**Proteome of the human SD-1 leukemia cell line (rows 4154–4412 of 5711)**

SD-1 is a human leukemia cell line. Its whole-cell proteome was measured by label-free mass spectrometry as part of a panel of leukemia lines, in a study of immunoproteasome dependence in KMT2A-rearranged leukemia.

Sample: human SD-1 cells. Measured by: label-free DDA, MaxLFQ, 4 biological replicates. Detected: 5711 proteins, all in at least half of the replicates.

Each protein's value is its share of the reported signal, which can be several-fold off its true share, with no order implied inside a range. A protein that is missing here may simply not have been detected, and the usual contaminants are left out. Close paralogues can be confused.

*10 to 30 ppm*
{"Symbol": "ACO1", "Accession": "P21399", "Protein name": "Cytoplasmic aconitate hydratase"}
{"Symbol": "ADAM17", "Accession": "P78536", "Protein name": "Disintegrin and metalloproteinase domain-containing protein 17"}
{"Symbol": "AFG2B", "Accession": "Q9BVQ7", "Protein name": "ATPase family gene 2 protein homolog B"}
{"Symbol": "AGA", "Accession": "P20933", "Protein name": "N(4)-(beta-N-acetylglucosaminyl)-L-asparaginase"}
{"Symbol": "ALAD", "Accession": "P13716", "Protein name": "Delta-aminolevulinic acid dehydratase"}
{"Symbol": "ALG2", "Accession": "Q9H553", "Protein name": "Alpha-1,3/1,6-mannosyltransferase ALG2"}
{"Symbol": "ALOX5AP", "Accession": "P20292", "Protein name": "Arachidonate 5-lipoxygenase-activating protein"}
{"Symbol": "ANKRD13A", "Accession": "Q8IZ07", "Protein name": "Ankyrin repeat domain-containing protein 13A"}
{"Symbol": "AP1S1", "Accession": "P61966", "Protein name": "AP-1 complex subunit sigma-1A"}
{"Symbol": "APOO", "Accession": "Q9BUR5", "Protein name": "MICOS complex subunit MIC26"}
{"Symbol": "ARHGAP9", "Accession": "Q9BRR9", "Protein name": "Rho GTPase-activating protein 9"}
{"Symbol": "ARIH2", "Accession": "O95376", "Protein name": "E3 ubiquitin-protein ligase ARIH2"}
{"Symbol": "ARRB2", "Accession": "P32121", "Protein name": "Beta-arrestin-2"}
{"Symbol": "ARRDC1", "Accession": "Q8N5I2", "Protein name": "Arrestin domain-containing protein 1"}
{"Symbol": "ATAD2B", "Accession": "Q9ULI0", "Protein name": "ATPase family AAA domain-containing protein 2B"}
{"Symbol": "ATP11C", "Accession": "Q8NB49", "Protein name": "Phospholipid-transporting ATPase IG"}
{"Symbol": "ATP2C1", "Accession": "P98194", "Protein name": "Calcium-transporting ATPase type 2C member 1"}
{"Symbol": "ATP6AP1", "Accession": "Q15904", "Protein name": "V-type proton ATPase subunit S1"}
{"Symbol": "BCHE", "Accession": "P06276", "Protein name": "Cholinesterase"}
{"Symbol": "BLOC1S1", "Accession": "P78537", "Protein name": "Biogenesis of lysosome-related organelles complex 1 subunit 1"}
{"Symbol": "BUD13", "Accession": "Q9BRD0", "Protein name": "BUD13 homolog"}
{"Symbol": "C1orf174", "Accession": "Q8IYL3", "Protein name": "UPF0688 protein C1orf174"}
{"Symbol": "C5orf22", "Accession": "Q49AR2", "Protein name": "UPF0489 protein C5orf22"}
{"Symbol": "CAAP1", "Accession": "Q9H8G2", "Protein name": "Caspase activity and apoptosis inhibitor 1"}
{"Symbol": "CBX4", "Accession": "O00257", "Protein name": "E3 SUMO-protein ligase CBX4"}
{"Symbol": "CCDC97", "Accession": "Q96F63", "Protein name": "Coiled-coil domain-containing protein 97"}
{"Symbol": "CCR7", "Accession": "P32248", "Protein name": "C-C chemokine receptor type 7"}
{"Symbol": "CD320", "Accession": "Q9NPF0", "Protein name": "CD320 antigen"}
{"Symbol": "CD86", "Accession": "P42081", "Protein name": "T-lymphocyte activation antigen CD86"}
{"Symbol": "CDC34", "Accession": "P49427", "Protein name": "Ubiquitin-conjugating enzyme E2 R1"}
{"Symbol": "CDC45", "Accession": "O75419", "Protein name": "Cell division control protein 45 homolog"}
{"Symbol": "CDYL", "Accession": "Q9Y232", "Protein name": "Chromodomain Y-like protein"}
{"Symbol": "CHCHD5", "Accession": "Q9BSY4", "Protein name": "Coiled-coil-helix-coiled-coil-helix domain-containing protein 5"}
{"Symbol": "CHDH", "Accession": "Q8NE62", "Protein name": "Choline dehydrogenase, mitochondrial"}
{"Symbol": "CIT", "Accession": "O14578", "Protein name": "Citron Rho-interacting kinase"}
{"Symbol": "CLGN", "Accession": "O14967", "Protein name": "Calmegin"}
{"Symbol": "CLN6", "Accession": "Q9NWW5", "Protein name": "Ceroid-lipofuscinosis neuronal protein 6"}
{"Symbol": "CLP1", "Accession": "Q92989", "Protein name": "Polyribonucleotide 5'-hydroxyl-kinase Clp1"}
{"Symbol": "CMC2", "Accession": "Q9NRP2", "Protein name": "COX assembly mitochondrial protein 2 homolog"}
{"Symbol": "CPD", "Accession": "O75976", "Protein name": "Carboxypeptidase D"}
{"Symbol": "CTU1", "Accession": "Q7Z7A3", "Protein name": "Cytoplasmic tRNA 2-thiolation protein 1"}
{"Symbol": "CYB5R4", "Accession": "Q7L1T6", "Protein name": "Cytochrome b5 reductase 4"}
{"Symbol": "DAXX", "Accession": "Q9UER7", "Protein name": "Death domain-associated protein 6"}
{"Symbol": "DDHD2", "Accession": "O94830", "Protein name": "Triacylglycerol hydrolase DDHD2"}
{"Symbol": "DGCR8", "Accession": "Q8WYQ5", "Protein name": "Microprocessor complex subunit DGCR8"}
{"Symbol": "DPH2", "Accession": "Q9BQC3", "Protein name": "2-(3-amino-3-carboxypropyl)histidine synthase subunit 2"}
{"Symbol": "E2F4", "Accession": "Q16254", "Protein name": "Transcription factor E2F4"}
{"Symbol": "EARS2", "Accession": "Q5JPH6", "Protein name": "Nondiscriminating glutamyl-tRNA synthetase EARS2, mitochondrial"}
{"Symbol": "ECE2", "Accession": "O60344", "Protein name": "Endothelin-converting enzyme 2"}
{"Symbol": "ECSIT", "Accession": "Q9BQ95", "Protein name": "Evolutionarily conserved signaling intermediate in Toll pathway, mitochondrial"}
{"Symbol": "EEF1A2", "Accession": "Q05639", "Protein name": "Elongation factor 1-alpha 2"}
{"Symbol": "EHMT2", "Accession": "Q96KQ7", "Protein name": "Histone-lysine N-methyltransferase EHMT2"}
{"Symbol": "EI24", "Accession": "O14681", "Protein name": "Etoposide-induced protein 2.4 homolog"}
{"Symbol": "ELP4", "Accession": "Q96EB1", "Protein name": "Elongator complex protein 4"}
{"Symbol": "ELP5", "Accession": "Q8TE02", "Protein name": "Elongator complex protein 5"}
{"Symbol": "ELP6", "Accession": "Q0PNE2", "Protein name": "Elongator complex protein 6"}
{"Symbol": "EMILIN1", "Accession": "Q9Y6C2", "Protein name": "EMILIN-1"}
{"Symbol": "ENDOD1", "Accession": "O94919", "Protein name": "Endonuclease domain-containing 1 protein"}
{"Symbol": "EP300", "Accession": "Q09472", "Protein name": "Histone acetyltransferase p300"}
{"Symbol": "ERGIC2", "Accession": "Q96RQ1", "Protein name": "Endoplasmic reticulum-Golgi intermediate compartment protein 2"}
{"Symbol": "ERLEC1", "Accession": "Q96DZ1", "Protein name": "Endoplasmic reticulum lectin 1"}
{"Symbol": "ERMP1", "Accession": "Q7Z2K6", "Protein name": "Endoplasmic reticulum metallopeptidase 1"}
{"Symbol": "EXOG", "Accession": "Q9Y2C4", "Protein name": "Nuclease EXOG, mitochondrial"}
{"Symbol": "EXOSC1", "Accession": "Q9Y3B2", "Protein name": "Exosome complex component CSL4"}
{"Symbol": "EYA3", "Accession": "Q99504", "Protein name": "Protein phosphatase EYA3"}
{"Symbol": "F5GX68", "Accession": "F5GX68", "Protein name": ""}
{"Symbol": "FAM169A", "Accession": "Q9Y6X4", "Protein name": "Soluble lamin-associated protein of 75 kDa"}
{"Symbol": "FAM210A", "Accession": "Q96ND0", "Protein name": "Protein FAM210A"}
{"Symbol": "FAM32A", "Accession": "Q9Y421", "Protein name": "Protein FAM32A"}
{"Symbol": "FAR1", "Accession": "Q8WVX9", "Protein name": "Fatty acyl-CoA reductase 1"}
{"Symbol": "FASTKD1", "Accession": "Q53R41", "Protein name": "FAST kinase domain-containing protein 1, mitochondrial"}
{"Symbol": "FBN2", "Accession": "P35556", "Protein name": "Fibrillin-2"}
{"Symbol": "FBXO4", "Accession": "Q9UKT5", "Protein name": "F-box only protein 4"}
{"Symbol": "FCHO1", "Accession": "O14526", "Protein name": "F-BAR domain only protein 1"}
{"Symbol": "FGR", "Accession": "P09769", "Protein name": "Tyrosine-protein kinase Fgr"}
{"Symbol": "FOXRED1", "Accession": "Q96CU9", "Protein name": "FAD-dependent oxidoreductase domain-containing protein 1"}
{"Symbol": "FSAF1", "Accession": "Q8NDD1", "Protein name": "40S small subunit processome assembly factor 1"}
{"Symbol": "GABARAP", "Accession": "O95166", "Protein name": "Gamma-aminobutyric acid receptor-associated protein"}
{"Symbol": "GEMIN2", "Accession": "O14893", "Protein name": "Gem-associated protein 2"}
{"Symbol": "GEMIN6", "Accession": "Q8WXD5", "Protein name": "Gem-associated protein 6"}
{"Symbol": "GEMIN8", "Accession": "Q9NWZ8", "Protein name": "Gem-associated protein 8"}
{"Symbol": "GET4", "Accession": "Q7L5D6", "Protein name": "Golgi to ER traffic protein 4 homolog"}
{"Symbol": "GINS1", "Accession": "Q14691", "Protein name": "DNA replication complex GINS protein PSF1"}
{"Symbol": "GMFB", "Accession": "P60983", "Protein name": "Glia maturation factor beta"}
{"Symbol": "GNA15", "Accession": "P30679", "Protein name": "Guanine nucleotide-binding protein subunit alpha-15"}
{"Symbol": "GNAQ", "Accession": "P50148", "Protein name": "Guanine nucleotide-binding protein G(q) subunit alpha"}
{"Symbol": "GOLGA7", "Accession": "Q7Z5G4", "Protein name": "Golgin subfamily A member 7"}
{"Symbol": "GON7", "Accession": "Q9BXV9", "Protein name": "EKC/KEOPS complex subunit GON7"}
{"Symbol": "GPR107", "Accession": "Q5VW38", "Protein name": "Protein GPR107"}
{"Symbol": "HAUS4", "Accession": "Q9H6D7", "Protein name": "HAUS augmin-like complex subunit 4"}
{"Symbol": "HIGD1A", "Accession": "Q9Y241", "Protein name": "HIG1 domain family member 1A, mitochondrial"}
{"Symbol": "HPS3", "Accession": "Q969F9", "Protein name": "BLOC-2 complex member HPS3"}
{"Symbol": "HSD17B11", "Accession": "Q8NBQ5", "Protein name": "Estradiol 17-beta-dehydrogenase 11"}
{"Symbol": "HSH2D", "Accession": "Q96JZ2", "Protein name": "Hematopoietic SH2 domain-containing protein"}
{"Symbol": "INTS10", "Accession": "Q9NVR2", "Protein name": "Integrator complex subunit 10"}
{"Symbol": "IRF2", "Accession": "P14316", "Protein name": "Interferon regulatory factor 2"}
{"Symbol": "ISCA2", "Accession": "Q86U28", "Protein name": "Iron-sulfur cluster assembly 2 homolog, mitochondrial"}
{"Symbol": "ITPR3", "Accession": "Q14573", "Protein name": "Inositol 1,4,5-trisphosphate-gated calcium channel ITPR3"}
{"Symbol": "KHDC4", "Accession": "Q7Z7F0", "Protein name": "KH homology domain-containing protein 4"}
{"Symbol": "KIF14", "Accession": "Q15058", "Protein name": "Kinesin-like protein KIF14"}
{"Symbol": "KLC2", "Accession": "Q9H0B6", "Protein name": "Kinesin light chain 2"}
{"Symbol": "KLHDC4", "Accession": "Q8TBB5", "Protein name": "Kelch domain-containing protein 4"}
{"Symbol": "KNL1", "Accession": "Q8NG31", "Protein name": "Outer kinetochore KNL1 complex subunit KNL1"}
{"Symbol": "LAGE3", "Accession": "Q14657", "Protein name": "EKC/KEOPS complex subunit LAGE3"}
{"Symbol": "LCMT1", "Accession": "Q9UIC8", "Protein name": "Leucine carboxyl methyltransferase 1"}
{"Symbol": "LDAH", "Accession": "Q9H6V9", "Protein name": "Lipid droplet-associated hydrolase"}
{"Symbol": "LDB1", "Accession": "Q86U70", "Protein name": "LIM domain-binding protein 1"}
{"Symbol": "LPCAT3", "Accession": "Q6P1A2", "Protein name": "Lysophospholipid acyltransferase 5"}
{"Symbol": "LRCH1", "Accession": "Q9Y2L9", "Protein name": "Leucine-rich repeat and calponin homology domain-containing protein 1"}
{"Symbol": "LRRC20", "Accession": "Q8TCA0", "Protein name": "Leucine-rich repeat-containing protein 20"}
{"Symbol": "MAEA", "Accession": "Q7L5Y9", "Protein name": "E3 ubiquitin-protein transferase MAEA"}
{"Symbol": "MAN1A1", "Accession": "P33908", "Protein name": "Mannosyl-oligosaccharide 1,2-alpha-mannosidase IA"}
{"Symbol": "MAP2K7", "Accession": "O14733", "Protein name": "Dual specificity mitogen-activated protein kinase kinase 7"}
{"Symbol": "MAU2", "Accession": "Q9Y6X3", "Protein name": "MAU2 chromatid cohesion factor homolog"}
{"Symbol": "MBLAC2", "Accession": "Q68D91", "Protein name": "Acyl-coenzyme A thioesterase MBLAC2"}
{"Symbol": "MCAM", "Accession": "P43121", "Protein name": "Cell surface glycoprotein MUC18"}
{"Symbol": "MED18", "Accession": "Q9BUE0", "Protein name": "Mediator of RNA polymerase II transcription subunit 18"}
{"Symbol": "MED24", "Accession": "O75448", "Protein name": "Mediator of RNA polymerase II transcription subunit 24"}
{"Symbol": "MED27", "Accession": "Q6P2C8", "Protein name": "Mediator of RNA polymerase II transcription subunit 27"}
{"Symbol": "MICAL3", "Accession": "Q7RTP6", "Protein name": "[F-actin]-monooxygenase MICAL3"}
{"Symbol": "MIEN1", "Accession": "Q9BRT3", "Protein name": "Migration and invasion enhancer 1"}
{"Symbol": "MIS12", "Accession": "Q9H081", "Protein name": "Protein MIS12 homolog"}
{"Symbol": "MMGT1", "Accession": "Q8N4V1", "Protein name": "ER membrane protein complex subunit 5"}
{"Symbol": "MOSPD2", "Accession": "Q8NHP6", "Protein name": "Motile sperm domain-containing protein 2"}
{"Symbol": "MPHOSPH6", "Accession": "Q99547", "Protein name": "M-phase phosphoprotein 6"}
{"Symbol": "MPP1", "Accession": "Q00013", "Protein name": "55 kDa erythrocyte membrane protein"}
{"Symbol": "MTIF2", "Accession": "P46199", "Protein name": "Translation initiation factor IF-2, mitochondrial"}
{"Symbol": "MYL6B", "Accession": "P14649", "Protein name": "Myosin light chain 6B"}
{"Symbol": "NAA20", "Accession": "P61599", "Protein name": "N-alpha-acetyltransferase 20"}
{"Symbol": "NAA35", "Accession": "Q5VZE5", "Protein name": "N-alpha-acetyltransferase 35, NatC auxiliary subunit"}
{"Symbol": "NCEH1", "Accession": "Q6PIU2", "Protein name": "Neutral cholesterol ester hydrolase 1"}
{"Symbol": "NCKIPSD", "Accession": "Q9NZQ3", "Protein name": "NCK-interacting protein with SH3 domain"}
{"Symbol": "NDUFC1", "Accession": "O43677", "Protein name": "NADH dehydrogenase [ubiquinone] 1 subunit C1, mitochondrial"}
{"Symbol": "NEPRO", "Accession": "Q6NW34", "Protein name": "Nucleolus and neural progenitor protein"}
{"Symbol": "NFATC2IP", "Accession": "Q8NCF5", "Protein name": "NFATC2-interacting protein"}
{"Symbol": "NFYB", "Accession": "P25208", "Protein name": "Nuclear transcription factor Y subunit beta"}
{"Symbol": "NME3", "Accession": "Q13232", "Protein name": "Nucleoside diphosphate kinase 3"}
{"Symbol": "NMNAT1", "Accession": "Q9HAN9", "Protein name": "Nicotinamide/nicotinic acid mononucleotide adenylyltransferase 1"}
{"Symbol": "NRAS", "Accession": "P01111", "Protein name": "GTPase NRas"}
{"Symbol": "NSMCE4A", "Accession": "Q9NXX6", "Protein name": "Non-structural maintenance of chromosomes element 4 homolog A"}
{"Symbol": "NSUN6", "Accession": "Q8TEA1", "Protein name": "tRNA (cytosine(72)-C(5))-methyltransferase NSUN6"}
{"Symbol": "NUDT15", "Accession": "Q9NV35", "Protein name": "Nucleotide triphosphate diphosphatase NUDT15"}
{"Symbol": "ODR4", "Accession": "Q5SWX8", "Protein name": "Protein odr-4 homolog"}
{"Symbol": "OMA1", "Accession": "Q96E52", "Protein name": "Metalloendopeptidase OMA1, mitochondrial"}
{"Symbol": "OXSM", "Accession": "Q9NWU1", "Protein name": "3-oxoacyl-[acyl-carrier-protein] synthase, mitochondrial"}
{"Symbol": "PARG", "Accession": "Q86W56", "Protein name": "Poly(ADP-ribose) glycohydrolase"}
{"Symbol": "PATZ1", "Accession": "Q9HBE1", "Protein name": "POZ-, AT hook-, and zinc finger-containing protein 1"}
{"Symbol": "PAWR", "Accession": "Q96IZ0", "Protein name": "PRKC apoptosis WT1 regulator protein"}
{"Symbol": "PCGF6", "Accession": "Q9BYE7", "Protein name": "Polycomb group RING finger protein 6"}
{"Symbol": "PDPR", "Accession": "Q8NCN5", "Protein name": "Pyruvate dehydrogenase phosphatase regulatory subunit, mitochondrial"}
{"Symbol": "PGM3", "Accession": "O95394", "Protein name": "Phosphoacetylglucosamine mutase"}
{"Symbol": "PHACTR4", "Accession": "Q8IZ21", "Protein name": "Phosphatase and actin regulator 4"}
{"Symbol": "PIK3R2", "Accession": "O00459", "Protein name": "Phosphatidylinositol 3-kinase regulatory subunit beta"}
{"Symbol": "PIP4K2B", "Accession": "P78356", "Protein name": "Phosphatidylinositol 5-phosphate 4-kinase type-2 beta"}
{"Symbol": "PITPNC1", "Accession": "Q9UKF7", "Protein name": "Cytoplasmic phosphatidylinositol transfer protein 1"}
{"Symbol": "PMS2", "Accession": "P54278", "Protein name": "Mismatch repair endonuclease PMS2"}
{"Symbol": "PNISR", "Accession": "Q8TF01", "Protein name": "Arginine/serine-rich protein PNISR"}
{"Symbol": "POLE4", "Accession": "Q9NR33", "Protein name": "DNA polymerase epsilon subunit 4"}
{"Symbol": "POU2AF1", "Accession": "Q16633", "Protein name": "POU domain class 2-associating factor 1"}
{"Symbol": "PPFIBP1", "Accession": "Q86W92", "Protein name": "Liprin-beta-1"}
{"Symbol": "PPFIBP2", "Accession": "Q8ND30", "Protein name": "Liprin-beta-2"}
{"Symbol": "PRKAR1B", "Accession": "P31321", "Protein name": "cAMP-dependent protein kinase type I-beta regulatory subunit"}
{"Symbol": "PRKAR2B", "Accession": "P31323", "Protein name": "cAMP-dependent protein kinase type II-beta regulatory subunit"}
{"Symbol": "RAB43", "Accession": "Q86YS6", "Protein name": "Ras-related protein Rab-43"}
{"Symbol": "RABIF", "Accession": "P47224", "Protein name": "Guanine nucleotide exchange factor MSS4"}
{"Symbol": "RAMAC", "Accession": "Q9BTL3", "Protein name": "RNA guanine-N7 methyltransferase activating subunit"}
{"Symbol": "RAP2C", "Accession": "Q9Y3L5", "Protein name": "Ras-related protein Rap-2c"}
{"Symbol": "RAPGEF6", "Accession": "Q8TEU7", "Protein name": "Rap guanine nucleotide exchange factor 6"}
{"Symbol": "RBCK1", "Accession": "Q9BYM8", "Protein name": "RanBP-type and C3HC4-type zinc finger-containing protein 1"}
{"Symbol": "RBM47", "Accession": "A0AV96", "Protein name": "RNA-binding protein 47"}
{"Symbol": "REEP4", "Accession": "Q9H6H4", "Protein name": "Receptor expression-enhancing protein 4"}
{"Symbol": "RETREG3", "Accession": "Q86VR2", "Protein name": "Reticulophagy regulator 3"}
{"Symbol": "REXO2", "Accession": "Q9Y3B8", "Protein name": "Oligoribonuclease, mitochondrial"}
{"Symbol": "RFX1", "Accession": "P22670", "Protein name": "MHC class II regulatory factor RFX1"}
{"Symbol": "RGS3", "Accession": "P49796", "Protein name": "Regulator of G-protein signaling 3"}
{"Symbol": "RIOK3", "Accession": "O14730", "Protein name": "Serine/threonine-protein kinase RIO3"}
{"Symbol": "RPTOR", "Accession": "Q8N122", "Protein name": "Regulatory-associated protein of mTOR"}
{"Symbol": "RPUSD4", "Accession": "Q96CM3", "Protein name": "Pseudouridylate synthase RPUSD4, mitochondrial"}
{"Symbol": "RUSF1", "Accession": "Q96GQ5", "Protein name": "RUS family member 1"}
{"Symbol": "RXRB", "Accession": "P28702", "Protein name": "Retinoic acid receptor RXR-beta"}
{"Symbol": "SACS", "Accession": "Q9NZJ4", "Protein name": "Sacsin"}
{"Symbol": "SAP30", "Accession": "O75446", "Protein name": "Histone deacetylase complex subunit SAP30"}
{"Symbol": "SARM1", "Accession": "Q6SZW1", "Protein name": "NAD(+) hydrolase SARM1"}
{"Symbol": "SBF1", "Accession": "O95248", "Protein name": "Myotubularin-related protein 5"}
{"Symbol": "SCAMP4", "Accession": "Q969E2", "Protein name": "Secretory carrier-associated membrane protein 4"}
{"Symbol": "SELENOF", "Accession": "O60613", "Protein name": "Selenoprotein F"}
{"Symbol": "SELENOH", "Accession": "Q8IZQ5", "Protein name": "Selenoprotein H"}
{"Symbol": "SEMA4D", "Accession": "Q92854", "Protein name": "Semaphorin-4D"}
{"Symbol": "SENP3", "Accession": "Q9H4L4", "Protein name": "Sentrin-specific protease 3"}
{"Symbol": "SFXN2", "Accession": "Q96NB2", "Protein name": "Sideroflexin-2"}
{"Symbol": "SGPL1", "Accession": "O95470", "Protein name": "Sphingosine-1-phosphate lyase 1"}
{"Symbol": "SIRT2", "Accession": "Q8IXJ6", "Protein name": "NAD-dependent protein deacetylase sirtuin-2"}
{"Symbol": "SLAIN1", "Accession": "Q8ND83", "Protein name": "SLAIN motif-containing protein 1"}
{"Symbol": "SLC25A15", "Accession": "Q9Y619", "Protein name": "Mitochondrial ornithine transporter 1"}
{"Symbol": "SMG8", "Accession": "Q8ND04", "Protein name": "Nonsense-mediated mRNA decay factor SMG8"}
{"Symbol": "SNCA", "Accession": "P37840", "Protein name": "Alpha-synuclein"}
{"Symbol": "SNIP1", "Accession": "Q8TAD8", "Protein name": "Smad nuclear-interacting protein 1"}
{"Symbol": "SNX29", "Accession": "Q8TEQ0", "Protein name": "Sorting nexin-29"}
{"Symbol": "SNX8", "Accession": "Q9Y5X2", "Protein name": "Sorting nexin-8"}
{"Symbol": "SP3", "Accession": "Q02447", "Protein name": "Transcription factor Sp3"}
{"Symbol": "SPECC1L", "Accession": "Q69YQ0", "Protein name": "Cytospin-A"}
{"Symbol": "SPPL2A", "Accession": "Q8TCT8", "Protein name": "Signal peptide peptidase-like 2A"}
{"Symbol": "SPRYD4", "Accession": "Q8WW59", "Protein name": "SPRY domain-containing protein 4"}
{"Symbol": "SRGAP2", "Accession": "O75044", "Protein name": "SLIT-ROBO Rho GTPase-activating protein 2"}
{"Symbol": "STARD7", "Accession": "Q9NQZ5", "Protein name": "StAR-related lipid transfer protein 7, mitochondrial"}
{"Symbol": "STAT5B", "Accession": "P51692", "Protein name": "Signal transducer and activator of transcription 5B"}
{"Symbol": "STOM", "Accession": "P27105", "Protein name": "Stomatin"}
{"Symbol": "STRIP1", "Accession": "Q5VSL9", "Protein name": "Striatin-interacting protein 1"}
{"Symbol": "STRN3", "Accession": "Q13033", "Protein name": "Striatin-3"}
{"Symbol": "TAF6L", "Accession": "Q9Y6J9", "Protein name": "TAF6-like RNA polymerase II p300/CBP-associated factor-associated factor 65 kDa subunit 6L"}
{"Symbol": "TARBP1", "Accession": "Q13395", "Protein name": "tRNA (guanosine(18)-2'-O)-methyltransferase TARBP1"}
{"Symbol": "TARBP2", "Accession": "Q15633", "Protein name": "RISC-loading complex subunit TARBP2"}
{"Symbol": "TBC1D10C", "Accession": "Q8IV04", "Protein name": "Carabin"}
{"Symbol": "TCP11L1", "Accession": "Q9NUJ3", "Protein name": "T-complex protein 11-like protein 1"}
{"Symbol": "TGFB1", "Accession": "P01137", "Protein name": "Transforming growth factor beta-1 proprotein"}
{"Symbol": "TGS1", "Accession": "Q96RS0", "Protein name": "Trimethylguanosine synthase"}
{"Symbol": "TIMM29", "Accession": "Q9BSF4", "Protein name": "Mitochondrial import inner membrane translocase subunit Tim29"}
{"Symbol": "TLE3", "Accession": "Q04726", "Protein name": "Transducin-like enhancer protein 3"}
{"Symbol": "TMEM102", "Accession": "Q8N9M5", "Protein name": "Transmembrane protein 102"}
{"Symbol": "TMEM11", "Accession": "P17152", "Protein name": "Transmembrane protein 11, mitochondrial"}
{"Symbol": "TMEM41A", "Accession": "Q96HV5", "Protein name": "Transmembrane protein 41A"}
{"Symbol": "TMEM41B", "Accession": "Q5BJD5", "Protein name": "Transmembrane protein 41B"}
{"Symbol": "TNFAIP2", "Accession": "Q03169", "Protein name": "Tumor necrosis factor alpha-induced protein 2"}
{"Symbol": "TNFRSF8", "Accession": "P28908", "Protein name": "Tumor necrosis factor receptor superfamily member 8"}
{"Symbol": "TNKS1BP1", "Accession": "Q9C0C2", "Protein name": "182 kDa tankyrase-1-binding protein"}
{"Symbol": "TOR4A", "Accession": "Q9NXH8", "Protein name": "Torsin-4A"}
{"Symbol": "TRIM24", "Accession": "O15164", "Protein name": "Transcription intermediary factor 1-alpha"}
{"Symbol": "TRIM32", "Accession": "Q13049", "Protein name": "E3 ubiquitin-protein ligase TRIM32"}
{"Symbol": "TRIO", "Accession": "O75962", "Protein name": "Triple functional domain protein"}
{"Symbol": "TSC2", "Accession": "P49815", "Protein name": "Tuberin"}
{"Symbol": "TSR2", "Accession": "Q969E8", "Protein name": "Pre-rRNA-processing protein TSR2 homolog"}
{"Symbol": "TSSC4", "Accession": "Q9Y5U2", "Protein name": "U5 small nuclear ribonucleoprotein TSSC4"}
{"Symbol": "TTC39C", "Accession": "Q8N584", "Protein name": "Tetratricopeptide repeat protein 39C"}
{"Symbol": "TTK", "Accession": "P33981", "Protein name": "Dual specificity protein kinase TTK"}
{"Symbol": "TUBGCP4", "Accession": "Q9UGJ1", "Protein name": "Gamma-tubulin complex component 4"}
{"Symbol": "TYW3", "Accession": "Q6IPR3", "Protein name": "tRNA wybutosine-synthesizing protein 3 homolog"}
{"Symbol": "UBAC1", "Accession": "Q9BSL1", "Protein name": "Ubiquitin-associated domain-containing protein 1"}
{"Symbol": "UBN1", "Accession": "Q9NPG3", "Protein name": "Ubinuclein-1"}
{"Symbol": "UBXN6", "Accession": "Q9BZV1", "Protein name": "UBX domain-containing protein 6"}
{"Symbol": "UHRF2", "Accession": "Q96PU4", "Protein name": "E3 ubiquitin-protein ligase UHRF2"}
{"Symbol": "UIMC1", "Accession": "Q96RL1", "Protein name": "BRCA1-A complex subunit RAP80"}
{"Symbol": "USE1", "Accession": "Q9NZ43", "Protein name": "Vesicle transport protein USE1"}
{"Symbol": "USF1", "Accession": "P22415", "Protein name": "Upstream stimulatory factor 1"}
{"Symbol": "VPS8", "Accession": "Q8N3P4", "Protein name": "Vacuolar protein sorting-associated protein 8 homolog"}
{"Symbol": "WARS2", "Accession": "Q9UGM6", "Protein name": "Tryptophan--tRNA ligase, mitochondrial"}
{"Symbol": "WBP4", "Accession": "O75554", "Protein name": "WW domain-binding protein 4"}
{"Symbol": "WDR6", "Accession": "Q9NNW5", "Protein name": "tRNA (34-2'-O)-methyltransferase regulator WDR6"}
{"Symbol": "WDR81", "Accession": "Q562E7", "Protein name": "WD repeat-containing protein 81"}
{"Symbol": "WDR89", "Accession": "Q96FK6", "Protein name": "WD repeat-containing protein 89"}
{"Symbol": "XIAP", "Accession": "P98170", "Protein name": "E3 ubiquitin-protein ligase XIAP"}
{"Symbol": "ZC3H8", "Accession": "Q8N5P1", "Protein name": "Zinc finger CCCH domain-containing protein 8"}
{"Symbol": "ZFAND6", "Accession": "Q6FIF0", "Protein name": "AN1-type zinc finger protein 6"}
{"Symbol": "ZNF22", "Accession": "P17026", "Protein name": "Zinc finger protein 22"}
{"Symbol": "ZNF281", "Accession": "Q9Y2X9", "Protein name": "Zinc finger protein 281"}
{"Symbol": "ZNF330", "Accession": "Q9Y3S2", "Protein name": "Zinc finger protein 330"}
{"Symbol": "ZNF451", "Accession": "Q9Y4E5", "Protein name": "E3 SUMO-protein ligase ZNF451"}
{"Symbol": "ZNF830", "Accession": "Q96NB3", "Protein name": "Zinc finger protein 830"}
{"Symbol": "ZNFX1", "Accession": "Q9P2E3", "Protein name": "NFX1-type zinc finger-containing protein 1"}
{"Symbol": "ZWILCH", "Accession": "Q9H900", "Protein name": "Protein zwilch homolog"}